ATXN2L Ataxin 2 like in Macaca mulatta

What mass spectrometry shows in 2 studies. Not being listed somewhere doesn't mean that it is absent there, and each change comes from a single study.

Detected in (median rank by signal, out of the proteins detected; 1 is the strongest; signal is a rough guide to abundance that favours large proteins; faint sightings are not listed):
  thymus | #1600 of 6800 (1 study)
  supramarginal gyrus | #1800 of 6200 (1 study)
  pituitary gland | #2100 of 7200 (1 study)
  superior temporal gyrus | #2100 of 6000 (1 study)
  frontal pole | #2100 of 6000 (1 study)
  facial skin | #1800 of 3400 (1 study)
  hypothalamus | #2400 of 6100 (1 study)
  hippocampus | #2500 of 5800 (1 study)
  spleen | #2600 of 6400 (1 study)
  ovary | #2100 of 4400 (1 study)
  fallopian tube | #2700 of 6400 (1 study)
  pancreas | #2700 of 5300 (1 study)
  adrenal gland | #3300 of 7100 (1 study)
  duodenum | #3000 of 5900 (1 study)
  ileocecum | #3000 of 5300 (1 study)
  aortic arch | #3000 of 4800 (1 study)
  uterus | #3100 of 4800 (1 study)
  stomach | #3800 of 6600 (1 study)
  thyroid gland | #3300 of 5000 (1 study)
  cecum | #4200 of 6500 (1 study)

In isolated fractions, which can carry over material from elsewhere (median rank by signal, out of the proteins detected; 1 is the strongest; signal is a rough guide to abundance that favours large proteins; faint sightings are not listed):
  prefrontal cortex, heat-stable fraction | #240 of 1200 (1 study)